# yop-1 Receptor expression-enhancing protein, Caenorhabditis elegans

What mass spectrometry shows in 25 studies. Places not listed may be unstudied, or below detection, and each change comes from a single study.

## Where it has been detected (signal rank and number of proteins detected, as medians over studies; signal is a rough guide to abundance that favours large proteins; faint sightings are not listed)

whole body	no. 620 of 5100 (4 studies, 300 to 1000)
young adult	no. 690 of 4900 (3 studies, 510 to 900)
whole organism	no. 660 of 3800 (5 studies, 330 to 2400)
embryo	no. 500 of 1900 (1 study)
whole animal	no. 810 of 5000 (3 studies, 530 to 1800)
adult worm	no. 590 of 2100 (1 study)
germline	no. 390 of 720 (1 study)
dauer larva	no. 900 of 3100 (1 study)
larva	no. 1100 of 3300 (1 study)
whole worm	no. 800 of 1400 (1 study)
gonad	no. 1200 of 2500 (1 study)
L4 larva	no. 970 of 1700 (1 study)
intestine	no. 1300 of 2100 (1 study)

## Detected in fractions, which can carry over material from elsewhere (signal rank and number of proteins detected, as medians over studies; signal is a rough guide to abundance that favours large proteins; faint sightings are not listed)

whole-animal lysate, insoluble fraction	no. 340 of 2700 (1 study)
whole animal, polysomes	no. 510 of 2900 (1 study)
whole-animal lysate, soluble fraction	no. 920 of 4000 (1 study)

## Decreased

adult day 10 vs adult day 5 — single whole adult Caenorhabditis elegans worms — 2.1× (n=10)
UV-B (60 mJ/cm2, 6 h) vs mock treatment — whole L1 larvae of Caenorhabditis elegans (wild type N2) — 1.6× (n=5)
day 6 vs day 0, wild type — insoluble protein aggregates from Caenorhabditis elegans — 1.5× (n=3)
added Sip1 vs no added chaperone — insoluble fraction of lysate from non-synchronized hsp-17 deletion Caenorhabditis elegans heated at 37 °C — 1.6× (n=4)
day 15 vs day 1 of adulthood, wild type — whole adult C. elegans worms — 1.5× (n=4)

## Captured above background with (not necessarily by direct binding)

GCN-1 pull-down vs N2 control — GFP-Trap pull-downs from Caenorhabditis elegans — 3.8× (n=3)
Hsp16.2 pull-down vs pre-immune serum control, at 20 °C — antiserum co-immunoprecipitations from lysate of mixed-stage Caenorhabditis elegans worms — quantified only in Hsp16.2 20 °C (n=3)
Sip1 pull-down vs pre-immune serum control, at 37 °C — antiserum co-immunoprecipitations from lysate of mixed-stage Caenorhabditis elegans worms — quantified only in Sip1 37 °C (n=3)